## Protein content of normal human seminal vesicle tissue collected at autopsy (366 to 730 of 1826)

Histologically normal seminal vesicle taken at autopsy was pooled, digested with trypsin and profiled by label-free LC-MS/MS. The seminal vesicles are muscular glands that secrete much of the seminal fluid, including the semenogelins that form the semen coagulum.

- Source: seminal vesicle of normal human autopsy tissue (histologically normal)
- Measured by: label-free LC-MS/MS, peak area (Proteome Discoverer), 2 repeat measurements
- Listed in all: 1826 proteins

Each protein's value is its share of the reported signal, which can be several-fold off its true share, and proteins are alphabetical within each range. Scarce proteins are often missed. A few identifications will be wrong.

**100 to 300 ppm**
gene name	description
A1BG	Alpha-1B-glycoprotein
ACTR2	Actin-related protein 2
AGT	Angiotensinogen
AHCY	Adenosylhomocysteinase
AK1	Adenylate kinase isoenzyme 1
AKR1A1	Aldo-keto reductase family 1 member A1
AKR7A2	Aflatoxin B1 aldehyde reductase member 2
AKR7A3	Aldo-keto reductase family 7 member A3
ALDH7A1	Alpha-aminoadipic semialdehyde dehydrogenase
ALDH9A1	4-trimethylaminobutyraldehyde dehydrogenase
ANXA1	Annexin A1
APOD	Apolipoprotein D
ARPC4	Actin-related protein 2/3 complex subunit 4
ASPN	Asporin
ATIC	Bifunctional purine biosynthesis protein ATIC
BASP1	Brain acid soluble protein 1
BDH2	Dehydrogenase/reductase SDR family member 6
C7	Complement component C7
CAND1	Cullin-associated NEDD8-dissociated protein 1
CAPN1	Calpain-1 catalytic subunit
CAPNS1	Calpain small subunit 1
CAT	Catalase
CDC42	Cell division control protein 42 homolog
CFH	Complement factor H
CLTCL1	Clathrin heavy chain 2
COL14A1	Collagen alpha-1(XIV) chain
COX4I1	Cytochrome c oxidase subunit 4 isoform 1, mitochondrial
CRYAB	Alpha-crystallin B chain
CRYZ	Quinone oxidoreductase
CS	Citrate synthase, mitochondrial
CYB5R3	NADH-cytochrome b5 reductase 3
DDT	D-dopachrome decarboxylase
DEFA3	Neutrophil defensin 3
DUSP3	Dual specificity protein phosphatase 3
DYNLL1	Dynein light chain 1, cytoplasmic
DYNLL2	Dynein light chain 2, cytoplasmic
ECH1	Delta(3,5)-Delta(2,4)-dienoyl-CoA isomerase, mitochondrial
ECHS1	Enoyl-CoA hydratase, mitochondrial
EEF1D	Elongation factor 1-delta
EEF2	Elongation factor 2
EHD2	EH domain-containing protein 2
EIF4A2	Eukaryotic initiation factor 4A-II
EIF4A3	Eukaryotic initiation factor 4A-III
ENO2	Gamma-enolase
ERP29	Endoplasmic reticulum resident protein 29
ESD	S-formylglutathione hydrolase
FBLN1	Fibulin-1
FERMT1	Fermitin family homolog 1
GALM	Galactose mutarotase
GNAI2	Guanine nucleotide-binding protein G(i) subunit alpha-2
GNAO1	Guanine nucleotide-binding protein G(o) subunit alpha
GNB1	Guanine nucleotide-binding protein G(I)/G(S)/G(T) subunit beta-1
GNB2	Guanine nucleotide-binding protein G(I)/G(S)/G(T) subunit beta-2
GNPDA1	Glucosamine-6-phosphate deaminase 1
GNPDA2	Glucosamine-6-phosphate deaminase 2
GRHPR	Glyoxylate reductase/hydroxypyruvate reductase
GSR	Glutathione reductase, mitochondrial
GSTO1	Glutathione S-transferase omega-1
HADH	Hydroxyacyl-coenzyme A dehydrogenase, mitochondrial
HADHA	Trifunctional enzyme subunit alpha, mitochondrial
HK1	Hexokinase-1
HNRNPC	Heterogeneous nuclear ribonucleoproteins C1/C2
HNRNPDL	Heterogeneous nuclear ribonucleoprotein D-like
HNRNPH1	Heterogeneous nuclear ribonucleoprotein H
HNRNPH2	Heterogeneous nuclear ribonucleoprotein H2
HSP90AA5P	Putative heat shock protein HSP 90-alpha A5
HSP90AB4P	Putative heat shock protein HSP 90-beta 4
HSPE1	10 kDa heat shock protein, mitochondrial
IGHM	Immunoglobulin heavy constant mu
IGHV3-7	Immunoglobulin heavy variable 3-7
IGHV3-74	Immunoglobulin heavy variable 3-74
IGKV3-15	Immunoglobulin kappa variable 3-15
ITIH4	Inter-alpha-trypsin inhibitor heavy chain H4
KRT1	Keratin, type II cytoskeletal 1
KRT18	Keratin, type I cytoskeletal 18
KRT35	Keratin, type I cuticular Ha5
KRT36	Keratin, type I cuticular Ha6
KRT38	Keratin, type I cuticular Ha8
KRT4	Keratin, type II cytoskeletal 4
LMNB2	Lamin-B2
MAP1A	Microtubule-associated protein 1A
MAP1B	Microtubule-associated protein 1B
MSLN	Mesothelin
MUC17	Mucin-17
MYH13	Myosin-13
MYH4	Myosin-4
MYH7B	Myosin-7B
MYH8	Myosin-8
MYPN	Myopalladin
NME2	Nucleoside diphosphate kinase B
NPEPPS	Puromycin-sensitive aminopeptidase
NUTF2	Nuclear transport factor 2
PAFAH1B2	Platelet-activating factor acetylhydrolase IB subunit alpha2
PAICS	Bifunctional phosphoribosylaminoimidazole carboxylase/phosphoribosylaminoimidazole succinocarboxamide synthetase
PCBP2	Poly(rC)-binding protein 2
PCYOX1	Prenylcysteine oxidase 1
PCYT2	Ethanolamine-phosphate cytidylyltransferase
PDIA6	Protein disulfide-isomerase A6
PICK1	PRKCA-binding protein
PRDX3	Thioredoxin-dependent peroxide reductase, mitochondrial
PRKCSH	Glucosidase 2 subunit beta
PSAP	Prosaposin
PSMA1	Proteasome subunit alpha type-1
PSME1	Proteasome activator complex subunit 1
PTMS	Parathymosin
PYGL	Glycogen phosphorylase, liver form
RAB6A	Ras-related protein Rab-6A
RAB6B	Ras-related protein Rab-6B
RAC1	Ras-related C3 botulinum toxin substrate 1
RAC2	Ras-related C3 botulinum toxin substrate 2
RAC3	Ras-related C3 botulinum toxin substrate 3
RAN	GTP-binding nuclear protein Ran
RAP1BL	Ras-related protein Rap-1b-like protein
RNASET2	Ribonuclease T2
RPL12	Large ribosomal subunit protein uL11
RPL18	Large ribosomal subunit protein eL18
RPL22	Large ribosomal subunit protein eL22
RPL27A	Large ribosomal subunit protein uL15
RPL38	Large ribosomal subunit protein eL38
RPL7A	Large ribosomal subunit protein eL8
RPS16	Small ribosomal subunit protein uS9
RPS19	Small ribosomal subunit protein eS19
RPS8	Small ribosomal subunit protein eS8
RTN4	Reticulon-4
SAR1B	Small COPII coat GTPase SAR1B
SEPTIN11	Septin-11
SEPTIN6	Septin-6
SEPTIN7	Septin-7
SEPTIN8	Septin-8
SEPTIN9	Septin-9
SERPINA5	Plasma serine protease inhibitor
SERPIND1	Heparin cofactor 2
SERPINF2	Alpha-2-antiplasmin
SLC25A3	Solute carrier family 25 member 3
SLC25A31	ADP/ATP translocase 4
SLC25A5	ADP/ATP translocase 2
SLC25A6	ADP/ATP translocase 3
SLC4A1	Band 3 anion transport protein
SORBS1	Sorbin and SH3 domain-containing protein 1
SORD	Sorbitol dehydrogenase
SPTBN1	Spectrin beta chain, non-erythrocytic 1
STIP1	Stress-induced-phosphoprotein 1
SYNCRIP	Heterogeneous nuclear ribonucleoprotein Q
SYNPO2	Synaptopodin-2
TAGLN2	Transgelin-2
TBCA	Tubulin-specific chaperone A
TGFBI	Transforming growth factor-beta-induced protein ig-h3
TIMP1	Metalloproteinase inhibitor 1
TPSAB1	Tryptase alpha/beta-1
UBE2N	Ubiquitin-conjugating enzyme E2 N
UBE2V1	Ubiquitin-conjugating enzyme E2 variant 1
UBE2V2	Ubiquitin-conjugating enzyme E2 variant 2
VASP	Vasodilator-stimulated phosphoprotein
XPNPEP3	Xaa-Pro aminopeptidase 3
XRCC6	X-ray repair cross-complementing protein 6

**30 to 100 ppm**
gene name	protein name
ACO1	Cytoplasmic aconitate hydratase
ACTR1A	Alpha-centractin
ADIRF	Adipogenesis regulatory factor
AGR2	Anterior gradient protein 2 homolog
ALAD	Delta-aminolevulinic acid dehydratase
ANXA4	Annexin A4
APCS	Serum amyloid P-component
APEH	Acylamino-acid-releasing enzyme
ARF3	ADP-ribosylation factor 3
ARPC2	Actin-related protein 2/3 complex subunit 2
ARPC5L	Actin-related protein 2/3 complex subunit 5-like protein
ATP1A1	Sodium/potassium-transporting ATPase subunit alpha-1
ATP5F1D	ATP synthase F(1) complex subunit delta, mitochondrial
ATP5PF	ATP synthase peripheral stalk subunit F6, mitochondrial
ATP5PO	ATP synthase peripheral stalk subunit OSCP, mitochondrial
BLVRA	Biliverdin reductase A
BLVRB	Flavin reductase (NADPH)
CAMK2A	Calcium/calmodulin-dependent protein kinase type II subunit alpha
CAMK2B	Calcium/calmodulin-dependent protein kinase type II subunit beta
CAMK2D	Calcium/calmodulin-dependent protein kinase type II subunit delta
CAMK2G	Calcium/calmodulin-dependent protein kinase type II subunit gamma
CANX	Calnexin
CAPG	Macrophage-capping protein
CAPNS2	Calpain small subunit 2
CAPZB	F-actin-capping protein subunit beta
CAST	Calpastatin
CAVIN3	Caveolae-associated protein 3
CCT2	T-complex protein 1 subunit beta
CCT3	T-complex protein 1 subunit gamma
CCT4	T-complex protein 1 subunit delta
CCT6A	T-complex protein 1 subunit zeta
CCT8	T-complex protein 1 subunit theta
CD47	Leukocyte surface antigen CD47
CFD	Complement factor D
CFHR1	Complement factor H-related protein 1
CFHR2	Complement factor H-related protein 2
CFI	Complement factor I
CKAP4	Cytoskeleton-associated protein 4
CLEC3B	Tetranectin
CLIC4	Chloride intracellular channel protein 4
COL1A1	Collagen alpha-1(I) chain
COL1A2	Collagen alpha-2(I) chain
COL4A2	Collagen alpha-2(IV) chain
COX5B	Cytochrome c oxidase subunit 5B, mitochondrial
CRABP1	Cellular retinoic acid-binding protein 1
CYB5R2	NADH-cytochrome b5 reductase 2
CZIB	CXXC motif containing zinc binding protein
EEF1G	Elongation factor 1-gamma
EIF4A1	Eukaryotic initiation factor 4A-I
EIF5A	Eukaryotic translation initiation factor 5A-1
EMILIN1	EMILIN-1
EPHX2	Bifunctional epoxide hydrolase 2
EPPK1	Epiplakin
F13A1	Coagulation factor XIII A chain
FH	Fumarate hydratase, mitochondrial
FKBP2	Peptidyl-prolyl cis-trans isomerase FKBP2
GATD3B	Glutamine amidotransferase-like class 1 domain-containing protein 3B, mitochondrial
GLO1	Lactoylglutathione lyase
GLRX	Glutaredoxin-1
GNA11	Guanine nucleotide-binding protein subunit alpha-11
GNAI1	Guanine nucleotide-binding protein G(i) subunit alpha-1
GNAI3	Guanine nucleotide-binding protein G(i) subunit alpha-3
GNAQ	Guanine nucleotide-binding protein G(q) subunit alpha
GNB4	Guanine nucleotide-binding protein subunit beta-4
GPD1	Glycerol-3-phosphate dehydrogenase [NAD(+)], cytoplasmic
GSS	Glutathione synthetase
H1-0	Histone H1.0
H2BC19P	Putative histone H2B type 2-D
HADHB	Trifunctional enzyme subunit beta, mitochondrial
HAGH	Hydroxyacylglutathione hydrolase, mitochondrial
HEBP2	Heme-binding protein 2
HNRNPA1	Heterogeneous nuclear ribonucleoprotein A1
HNRNPA2B1	Heterogeneous nuclear ribonucleoproteins A2/B1
HNRNPF	Heterogeneous nuclear ribonucleoprotein F
HNRNPR	Heterogeneous nuclear ribonucleoprotein R
HP1BP3	Heterochromatin protein 1-binding protein 3
HPRT1	Hypoxanthine-guanine phosphoribosyltransferase
HRG	Histidine-rich glycoprotein
HSPA9	Stress-70 protein, mitochondrial
HSPG2	Basement membrane-specific heparan sulfate proteoglycan core protein
IGHV1-18	Immunoglobulin heavy variable 1-18
IGHV1-2	Immunoglobulin heavy variable 1-2
IGKV3-20	Immunoglobulin kappa variable 3-20
IGKV3D-20	Immunoglobulin kappa variable 3D-20
IGLC7	Immunoglobulin lambda constant 7
ILF2	Interleukin enhancer-binding factor 2
IQGAP1	Ras GTPase-activating-like protein IQGAP1
ITGA1	Integrin alpha-1
ITIH1	Inter-alpha-trypsin inhibitor heavy chain H1
KRT10	Keratin, type I cytoskeletal 10
KRT13	Keratin, type I cytoskeletal 13
KRT73	Keratin, type II cytoskeletal 73
LAMB2	Laminin subunit beta-2
LAMC1	Laminin subunit gamma-1
LAMP1	Lysosome-associated membrane glycoprotein 1
LGALS3	Galectin-3
LIMS1	LIM and senescent cell antigen-like-containing domain protein 1
LIMS2	LIM and senescent cell antigen-like-containing domain protein 2
LMNB1	Lamin-B1
LRRC59	Leucine-rich repeat-containing protein 59
LTA4H	Leukotriene A-4 hydrolase
LXN	Latexin
MAOB	Amine oxidase [flavin-containing] B
MAP4	Microtubule-associated protein 4
MAPK1	Mitogen-activated protein kinase 1
MAPK3	Mitogen-activated protein kinase 3
MARCKS	Myristoylated alanine-rich C-kinase substrate
MT-CO2	Cytochrome c oxidase subunit 2
MTPN	Myotrophin
MYDGF	Myeloid-derived growth factor
MYO1C	Unconventional myosin-Ic
NCL	Nucleolin
NME2P1	Putative nucleoside diphosphate kinase
NPM1	Nucleophosmin
NRCAM	Neuronal cell adhesion molecule
PABPC1	Polyadenylate-binding protein 1
PABPC1L2A	Polyadenylate-binding protein 1-like 2
PARP1	Poly [ADP-ribose] polymerase 1
PCMT1	Protein-L-isoaspartate(D-aspartate) O-methyltransferase
PCP4	Calmodulin regulator protein PCP4
PDCD6	Programmed cell death protein 6
PDCD6IP	Programmed cell death 6-interacting protein
PDIA4	Protein disulfide-isomerase A4
PDLIM3	PDZ and LIM domain protein 3
PEA15	Astrocytic phosphoprotein PEA-15
PFKP	ATP-dependent 6-phosphofructokinase, platelet type
PGD	6-phosphogluconate dehydrogenase, decarboxylating
PGLYRP2	N-acetylmuramoyl-L-alanine amidase
PHB1	Prohibitin 1
PHB2	Prohibitin-2
PLTP	Phospholipid transfer protein
PML	Protein PML
POSTN	Periostin
PPA1	Inorganic pyrophosphatase
PPP1R12B	Protein phosphatase 1 regulatory subunit 12B
PPP1R7	Protein phosphatase 1 regulatory subunit 7
PPP3CB	Serine/threonine-protein phosphatase 2B catalytic subunit beta isoform
PRSS1	Serine protease 1
PRSS2	Trypsin-2
PSMA7	Proteasome subunit alpha type-7
PSMA8	Proteasome subunit alpha-type 8
PTBP1	Polypyrimidine tract-binding protein 1
PTGR1	Prostaglandin reductase 1
PTPA	Serine/threonine-protein phosphatase 2A activator
QDPR	Dihydropteridine reductase
QSOX1	Sulfhydryl oxidase 1
RAB14	Ras-related protein Rab-14
RAB2A	Ras-related protein Rab-2A
RAB2B	Ras-related protein Rab-2B
RAB3A	Ras-related protein Rab-3A
RAB3B	Ras-related protein Rab-3B
RAB3C	Ras-related protein Rab-3C
RAB3D	Ras-related protein Rab-3D
RAB5A	Ras-related protein Rab-5A
RAB5B	Ras-related protein Rab-5B
RACK1	Small ribosomal subunit protein RACK1
RBMX	RNA-binding motif protein, X chromosome
RBMXL1	RNA binding motif protein, X-linked-like-1
RBMXL2	RNA-binding motif protein, X-linked-like-2
RHOA	Transforming protein RhoA
RHOC	Rho-related GTP-binding protein RhoC
RNPEP	Aminopeptidase B
RPL13	Large ribosomal subunit protein eL13
RPL14	Large ribosomal subunit protein eL14
RPL30	Large ribosomal subunit protein eL30
RPL35	Large ribosomal subunit protein uL29
RPL5	Large ribosomal subunit protein uL18
RPL7	Large ribosomal subunit protein uL30
RPLP1	Large ribosomal subunit protein P1
RPN1	Dolichyl-diphosphooligosaccharide--protein glycosyltransferase subunit 1
RPS12	Small ribosomal subunit protein eS12
RPS13	Small ribosomal subunit protein uS15
RPS2	Small ribosomal subunit protein uS5
RPS27A	Ubiquitin-ribosomal protein eS31 fusion protein
RPS28	Small ribosomal subunit protein eS28
RPSA	Small ribosomal subunit protein uS2
S100A10	Protein S100-A10
S100A4	Protein S100-A4
SAR1A	Small COPII coat GTPase SAR1A
SCPEP1	Retinoid-inducible serine carboxypeptidase
SCRN1	Secernin-1
SERPINA4	Kallistatin
SERPINA6	Corticosteroid-binding globulin
SERPINB6	Serpin B6
SERPINH1	Serpin H1
SFPQ	Splicing factor, proline- and glutamine-rich
SLC2A1	Solute carrier family 2, facilitated glucose transporter member 1
SLC2A2	Solute carrier family 2, facilitated glucose transporter member 2
SLC44A2	Choline transporter-like protein 2
SLMAP	Sarcolemmal membrane-associated protein
SMTN	Smoothelin
SNCG	Gamma-synuclein
SPR	Sepiapterin reductase
SRP9	Signal recognition particle 9 kDa protein
STX7	Syntaxin-7
SUCLG1	Succinate--CoA ligase [ADP/GDP-forming] subunit alpha, mitochondrial
TES	Testin
TMEM109	Voltage-gated monoatomic cation channel TMEM109
TNS2	Tensin-2
TPD52L2	Tumor protein D54
TXNDC5	Thioredoxin domain-containing protein 5
UBE2L3	Ubiquitin-conjugating enzyme E2 L3
UGP2	UTP--glucose-1-phosphate uridylyltransferase
VAT1	Synaptic vesicle membrane protein VAT-1 homolog
VDAC1	Non-selective voltage-gated ion channel VDAC1
VDAC2	Non-selective voltage-gated ion channel VDAC2
VDAC3	Non-selective voltage-gated ion channel VDAC3
WFDC2	WAP four-disulfide core domain protein 2
XRCC5	X-ray repair cross-complementing protein 5
ZNF185	Zinc finger protein 185